== Proteins in the 25–35% sucrose fraction of Plasmodium falciparum gametocyte lysate (1 to 234 of 1642) ==

Mature gametocytes, the sexual blood stage of the malaria parasite Plasmodium falciparum that is taken up by mosquitoes, were freed from red blood cells with saponin and broken open by nitrogen cavitation. The lysate was separated on a discontinuous sucrose gradient, and this page covers the band collected at the 25–35% interface. The fraction was solubilized with the mild detergent digitonin and run on a native gel, so complexes stayed intact, and the protein amounts were summed over all gel slices. Material that digitonin did not dissolve was removed before the gel.

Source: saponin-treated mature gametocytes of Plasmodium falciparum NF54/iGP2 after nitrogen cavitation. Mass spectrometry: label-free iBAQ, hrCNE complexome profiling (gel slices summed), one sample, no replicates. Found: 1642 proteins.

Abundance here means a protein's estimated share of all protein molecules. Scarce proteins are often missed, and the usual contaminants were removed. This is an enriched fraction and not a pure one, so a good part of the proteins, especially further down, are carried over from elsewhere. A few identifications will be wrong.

- Pfs16 (Parasitophorous vacuole membrane protein S16)  23%
- PF45/48 (Gametocyte surface protein P45/48)  7.4%
- AQP (Aquaglyceroporin)  3.6%
- PF3D7_1011000 (Inner membrane complex sub-compartment protein 1)  2.6%
- PF3D7_1426500 (ABC transporter G family member 2)  2.5%
- HT1 (Hexose transporter 1)  1.9%
- PF3D7_1302100 (Gamete antigen 27/25)  1.8%
- PF3D7_0917900 (Heat shock protein 70)  1.7%
- PFS230 (Gametocyte surface protein P230)  1.7%
- PF3D7_1324900 (L-lactate dehydrogenase)  1.6%
- GAP45 (Glideosome-associated protein 45)  1.4%
- PF3D7_0827900 (Protein disulfide-isomerase)  0.96%
- PF3D7_0903200 (Ras-related protein RAB7)  0.82%
- PF3D7_1011500 (Uncharacterized protein)  0.78%
- PF3D7_0519200 (V-type proton ATPase proteolipid subunit)  0.77%
- PF3D7_1129900 (Major facilitator superfamily-related transporter, putative)  0.77%
- PF3D7_1462800 (Glyceraldehyde-3-phosphate dehydrogenase)  0.76%
- PF3D7_1464700 (V-type proton ATPase subunit)  0.66%
- PF3D7_1222300 (Endoplasmin, putative)  0.65%
- PF3D7_0713700 (Transmembrane protein)  0.64%
- PF3D7_0423500 (Glideosome associated protein with multiple membrane spans 2)  0.64%
- PF3D7_1031000 (Ookinete surface protein P25)  0.63%
- PF3D7_1357000 (Elongation factor 1-alpha)  0.62%
- PF3D7_1352500 (Thioredoxin-related protein, putative)  0.62%
- PF3D7_1449000 (Gamete egress and sporozoite traversal protein, putative)  0.59%
- M18AAP (Aspartyl aminopeptidase)  0.58%
- PF3D7_1237700 (DUF4149 domain-containing protein)  0.57%
- PF3D7_1320600 (Ras-related protein Rab-11A)  0.56%
- PF14_0257 (Acidic leucine-rich nuclear phosphoprotein 32-related protein)  0.55%
- ATP4 (P-type sodium-transporting ATPase4)  0.54%
- PF3D7_0806800 (V-type proton ATPase subunit a, putative)  0.53%
- PF3D7_0512600 (Ras-related protein Rab-1B)  0.48%
- PF3D7_1016900 (Early transcribed membrane protein 10.3)  0.47%
- PF3D7_1414300 (60S ribosomal protein L10, putative)  0.45%
- PF3D7_1406800 (Glideosome associated protein with multiple membrane spans 3)  0.44%
- GAP50 (Glideosome-associated protein 50)  0.43%
- PF3D7_0626800 (Pyruvate kinase)  0.41%
- PF3D7_1144900 (Ras-related protein Rab-6)  0.39%
- PF3D7_1037300 (ADP/ATP translocase)  0.39%
- PF3D7_1358400 (Uncharacterized protein)  0.38%
- PF3D7_1471200 (Inorganic anion exchanger, inorganic anion antiporter)  0.36%
- PF3D7_0721700 (Secreted ookinete protein, putative)  0.34%
- PF3D7_1038000.1 (Antigen UB05)  0.34%
- PF3D7_1354400 (V-type proton ATPase 21 kDa proteolipid subunit, putative)  0.33%
- PF3D7_0903700 (Tubulin alpha chain)  0.33%
- 14-3-3I (14-3-3 protein I)  0.31%
- PF10_0084 (Tubulin beta chain)  0.31%
- PF3D7_0819600 (Ubiquitin-like domain-containing protein)  0.29%
- PF3D7_1432100 (Voltage-dependent anion-selective channel protein, putative)  0.29%
- PF3D7_0406100 (Vacuolar proton pump subunit B)  0.28%
- ALBA1 (DNA/RNA-binding protein ALBA1)  0.28%
- PF3D7_1203700 (Nucleosome assembly protein)  0.28%
- PF3D7_0818900 (Heat shock protein 70)  0.27%
- PF3D7_1471100 (Exported protein 2)  0.27%
- PF3D7_0109100 (LCCL domain-containing protein)  0.27%
- vapA (V-type proton ATPase catalytic subunit A)  0.27%
- PF3D7_1105000 (Histone H4)  0.27%
- PF3D7_1323200 (V-type proton ATPase subunit G, putative)  0.25%
- FBPA (Fructose-bisphosphate aldolase)  0.25%
- PF3D7_1475500 (LCCL domain-containing protein)  0.24%
- PF3D7_1250100 (Osmiophilic body protein G377)  0.24%
- PF3D7_1002900 (Uncharacterized protein)  0.23%
- PF3D7_0316600 (Formate-nitrite transporter)  0.23%
- PF3D7_1129000 (Spermidine synthase)  0.22%
- PF3D7_1121600 (Exported protein 1)  0.22%
- PF3D7_1404200 (Uncharacterized protein)  0.22%
- PFS47 (Female gametocyte surface protein P47)  0.22%
- PF3D7_1335100 (Merozoite surface protein 7)  0.21%
- PF3D7_1407000 (LCCL/lectin adhesive-like protein 1)  0.21%
- PF3D7_1438900 (Thioredoxin peroxidase 1)  0.2%
- PF3D7_1231100 (Ras-related protein Rab-2)  0.2%
- PF3D7_1456800 (H(+)-exporting diphosphatase)  0.2%
- PF3D7_1453700 (HSP90 co-chaperone p23)  0.2%
- PF3D7_0103200 (Nucleoside transporter 4)  0.2%
- PF3D7_1323700 (Glideosome associated protein with multiple membrane spans 1)  0.2%
- PF3D7_0513700 (Secreted ookinete protein, putative)  0.19%
- NT1 (Nucleoside transporter 1)  0.19%
- PF3D7_0934500 (V-type proton ATPase subunit E, putative)  0.19%
- VIT (Vacuolar iron transporter)  0.19%
- PF3D7_1457000 (Signal peptide peptidase)  0.19%
- PF3D7_1365900 (Ubiquitin-60S ribosomal protein L40)  0.19%
- PF3D7_0919000 (Nucleosome assembly protein)  0.19%
- ERC (Endoplasmic reticulum-resident calcium binding protein)  0.18%
- PF3D7_0306400 (Glycerol-3-phosphate dehydrogenase)  0.16%
- PF3D7_1410400 (Rhoptry-associated protein 1)  0.16%
- PF3D7_1115600 (Peptidyl-prolyl cis-trans isomerase)  0.15%
- PF3D7_1407200 (t-SNARE coiled-coil homology domain-containing protein)  0.15%
- PF3D7_0823700 (Mitochondrial import receptor subunit TOM7, putative)  0.15%
- PF3D7_0522600 (Inner membrane complex protein)  0.15%
- PF3D7_0532100 (Early transcribed membrane protein 5)  0.15%
- ALBA4 (DNA/RNA-binding protein ALBA4)  0.15%
- PF3D7_1023700 (Uncharacterized protein)  0.15%
- PF3D7_0706000 (Importin-7, putative)  0.15%
- PF3D7_1358700 (YOP1-like protein, putative)  0.15%
- PF3D7_1365700 (SNARE associated Golgi protein, putative)  0.15%
- PF3D7_1015600 (Heat shock protein 60)  0.14%
- PF3D7_1134000 (Heat shock protein 70)  0.14%
- PF3D7_0106800 (Ras-related protein Rab-5C)  0.14%
- PF3D7_1216500 (Male development gene 1)  0.14%
- PF3D7_0501600 (Rhoptry-associated protein 2)  0.14%
- PF3D7_1344800 (Aspartate carbamoyltransferase)  0.14%
- PF3D7_0106300 (Calcium-transporting ATPase)  0.14%
- PLSCR (Phospholipid scramblase)  0.13%
- PF3D7_1330400.1 (ER lumen protein retaining receptor 1, putative)  0.13%
- PF3D7_1460600 (Inner membrane complex sub-compartment protein 3)  0.13%
- PF3D7_1350100 (Lysine--tRNA ligase)  0.13%
- PF3D7_0730900 (EMP1-trafficking protein)  0.13%
- PF3D7_1416500 (Glutamate dehydrogenase)  0.13%
- PF3D7_0109000 (Photosensitized INA-labeled protein PHIL1)  0.13%
- PF3D7_1451600 (LCCL domain-containing protein)  0.13%
- PF3D7_1140400 (Uncharacterized protein)  0.13%
- PF3D7_1455800 (LCCL domain-containing protein)  0.13%
- PF3D7_0714000 (Histone H2B)  0.13%
- PMIV (Plasmepsin IV)  0.13%
- PF3D7_1410700 (Uncharacterized protein)  0.12%
- PF3D7_1439400 (Cytochrome b-c1 complex subunit Rieske, putative)  0.12%
- PF3D7_1344200 (Endoplasmic reticulum chaperone GRP170)  0.12%
- PF3D7_0807300 (Ras-related protein Rab-18)  0.12%
- AK1 (Adenylate kinase 1)  0.12%
- PF3D7_0210700 (Syntaxin, Qa-SNARE family)  0.12%
- PF3D7_1409400 (COPI associated protein)  0.11%
- PF3D7_0801400 (Uncharacterized protein)  0.11%
- PF3D7_1303200.1 (SNARE protein, putative)  0.11%
- PF3D7_1341900 (V-type proton ATPase subunit D, putative)  0.11%
- PF3D7_0513800 (Ras-related protein Rab-1A)  0.11%
- PF3D7_1346100 (Protein transport protein SEC61 subunit alpha)  0.11%
- PF3D7_0914700 (Major facilitator superfamily-related transporter, putative)  0.11%
- PF3D7_1105800 (Uncharacterized protein)  0.11%
- PF3D7_1366500 (Nucleoside diphosphate kinase)  0.11%
- PF3D7_1140100 (V-type proton ATPase subunit F)  0.11%
- PF3D7_1451100 (Elongation factor 2)  0.1%
- MSP2 (Merozoite surface protein 2)  0.1%
- ACT1 (Actin-1)  0.1%
- PF3D7_0933600 (Mitochondrial-processing peptidase subunit beta, putative)  0.1%
- PF3D7_0813300 (NPL domain-containing protein)  0.1%
- PF3D7_0613100 (Dolichol phosphate-mannose biosynthesis regulatory protein)  0.1%
- PF3D7_0523100 (Mitochondrial-processing peptidase subunit alpha, putative)  0.099%
- PF3D7_1434800 (Mitochondrial acidic protein MAM33, putative)  0.099%
- PF3D7_1340700 (Ras-related protein Rab-11B)  0.098%
- PF3D7_1462600 (Uncharacterized protein)  0.098%
- PF3D7_0912400 (Alkaline phosphatase, putative)  0.097%
- ALBA3 (Endonuclease ALBA3)  0.092%
- OAT (Ornithine aminotransferase)  0.09%
- PF3D7_1126200 (40S ribosomal protein S18, putative)  0.09%
- PF3D7_1242300 (DUF7641 domain-containing protein)  0.086%
- PF3D7_0515700 (Glideosome-associated protein 40, putative)  0.086%
- PF3D7_0316700 (Protein YOP1, putative)  0.085%
- PF3D7_0708400 (Heat shock protein 90)  0.085%
- PF3D7_1431100 (PhIL1 interacting protein PIP2)  0.083%
- CDPK1 (Calcium-dependent protein kinase 1)  0.082%
- PF3D7_0312500 (Major facilitator superfamily-related transporter, putative)  0.081%
- PF3D7_1204300 (Eukaryotic translation initiation factor 5A)  0.081%
- PF3D7_0608600 (Uncharacterized protein)  0.081%
- PF3D7_1117300 (Uncharacterized protein)  0.08%
- PF3D7_1439800 (Vesicle-associated membrane protein, putative)  0.078%
- PF3D7_0919100 (DnaJ protein, putative)  0.078%
- PF3D7_1012300 (Cytochrome b-c1 complex subunit 7, putative)  0.078%
- PF3D7_0920500 (ADP-ribosylation factor, putative)  0.077%
- PF3D7_1348800 (E1-E2 ATPase, putative)  0.075%
- PF3D7_1232100 (60 kDa chaperonin)  0.075%
- PF3D7_1474600 (Vacuole membrane protein 1, putative)  0.073%
- PF3D7_0829600 (Early transcribed membrane protein 8)  0.071%
- PF3D7_1312600 (2-oxoisovalerate dehydrogenase subunit alpha)  0.07%
- PF3D7_0508200 (Longevity-assurance (LAG1) protein, putative)  0.07%
- PF3D7_1315500 (Uncharacterized protein)  0.069%
- PF3D7_1326000 (Uncharacterized protein)  0.068%
- PF3D7_0306300 (Glutaredoxin)  0.068%
- PF3D7_0523000 (Multidrug resistance protein 1)  0.067%
- PF3D7_0416800 (Small GTP-binding protein sar1)  0.067%
- PF3D7_1333000 (20 kDa chaperonin)  0.067%
- PF3D7_1016100 (Uncharacterized protein)  0.067%
- SPC25 (Signal peptidase complex subunit 2)  0.066%
- PF3D7_1232200 (Dihydrolipoyl dehydrogenase)  0.066%
- PF3D7_1246400 (Myosin A tail domain interacting protein)  0.066%
- PF3D7_1213600 (Dynein light chain)  0.066%
- PF3D7_0527500 (Hsc70-interacting protein)  0.066%
- PIMMS43 (Ookinete surface protein PIMMS43)  0.066%
- PF3D7_0215000 (Acyl-CoA synthetase)  0.065%
- PF3D7_0423700 (Early transcribed membrane protein 4)  0.065%
- PF3D7_1319800 (Uncharacterized protein)  0.064%
- PF3D7_1038900 (Esterase, putative)  0.063%
- PF3D7_1448600 (SNARE protein, putative)  0.063%
- PF3D7_0320900 (Histone H2A)  0.062%
- PMIII (Plasmepsin III)  0.062%
- M1AAP (Aminopeptidase N)  0.061%
- PF3D7_1125500 (Small nuclear ribonucleoprotein Sm D1)  0.061%
- PF3D7_0914200 (Phospholipid or glycerol acyltransferase, putative)  0.061%
- PF3D7_1021600 (Deoxyribose-phosphate aldolase)  0.061%
- P113 (Surface protein P113)  0.06%
- PF3D7_1429600 (Endoplasmic reticulum transmembrane protein)  0.059%
- PF3D7_1435000 (Cytochrome c oxidase assembly protein COX15, putative)  0.058%
- PF3D7_0821800 (Protein transport protein Sec61 subunit beta)  0.058%
- PF3D7_1318800 (Translocation protein SEC63, putative)  0.057%
- PF3D7_1028700 (Merozoite TRAP-like protein)  0.057%
- PF3D7_0525100 (Long-chain-fatty-acid--CoA ligase)  0.056%
- PF3D7_0105200 (Heptatricopeptide repeat and RAP domain-containing protein, putative)  0.056%
- PF3D7_1105100 (Histone H2B)  0.056%
- PF3D7_1404100 (Cytochrome c, putative)  0.056%
- PF3D7_1202200 (Mitochondrial phosphate carrier protein)  0.056%
- ARF1 (ADP-ribosylation factor 1)  0.055%
- PF3D7_1235700 (ATP synthase subunit beta)  0.055%
- PF3D7_1472600 (Protein disulfide-isomerase)  0.055%
- PF3D7_0517000 (60S ribosomal protein L12, putative)  0.053%
- ENO (Enolase)  0.053%
- PF3D7_0303700 (Dihydrolipoamide acetyltransferase component of pyruvate dehydrogenase complex)  0.053%
- FLN (Falcilysin)  0.052%
- PF3D7_0828800 (GPI-anchored micronemal antigen)  0.052%
- PF3D7_1125900 (XTBD domain-containing protein, putative)  0.051%
- PF3D7_0508300 (Triose phosphate transporter)  0.05%
- PF3D7_0504600 (2-oxoisovalerate dehydrogenase subunit beta, mitochondrial, putative)  0.049%
- PF3D7_0626700 (ATPase)  0.047%
- PF3D7_0926400 (Monocarboxylate transporter, putative)  0.047%
- PFS38 (Merozoite surface protein P38)  0.046%
- PF3D7_1323600 (Uncharacterized protein)  0.046%
- PF3D7_1219600 (Phospholipid-transporting ATPase)  0.045%
- PF92 (Merozoite surface protein P92)  0.045%
- PF3D7_1104400 (Thioredoxin-like mero protein)  0.044%
- PF3D7_1232300 (Cytochrome b5, putative)  0.044%
- PF3D7_1024800 (Exported protein 3)  0.044%
- PF3D7_1133400 (Apical membrane antigen 1)  0.044%
- PF3D7_1130200 (60S acidic ribosomal protein P0)  0.043%
- PF3D7_1439000 (Copper transport protein)  0.043%
- SEC11 (Signal peptidase complex catalytic subunit SEC11)  0.043%
- PF3D7_0306800 (CCT-beta)  0.043%
- RPS3A (Small ribosomal subunit protein eS1)  0.043%
- PF3D7_1465900 (40S ribosomal protein S3)  0.043%
- SHMT (Serine hydroxymethyltransferase)  0.042%
- PF3D7_0513000 (Uncharacterized protein)  0.042%
- PF3D7_0417000 (Uncharacterized protein)  0.042%
- PF3D7_1230800 (Pre-mRNA-splicing regulator, putative)  0.042%
- PF3D7_1132200 (T-complex protein 1 subunit alpha)  0.042%
- PF3D7_1349200 (Glutamate--tRNA ligase)  0.041%
- PF3D7_1325200 (L-lactate dehydrogenase)  0.041%
- PF3D7_1223100 (cAMP-dependent protein kinase regulatory subunit)  0.041%

The top of the list is led by gametocyte surface and parasitophorous vacuole membrane proteins (Pfs16, P45/48, P230) and by membrane transporters such as aquaglyceroporin, hexose transporter 1 and an ABC transporter. Inner membrane complex and glideosome proteins (GAP45, GAP50, GAPM2, GAPM3, IMC sub-compartment protein 1) also rank high, which fits a light membrane fraction. Sucrose gradient bands are crude fractions, so cytosolic enzymes such as lactate dehydrogenase and GAPDH also appear.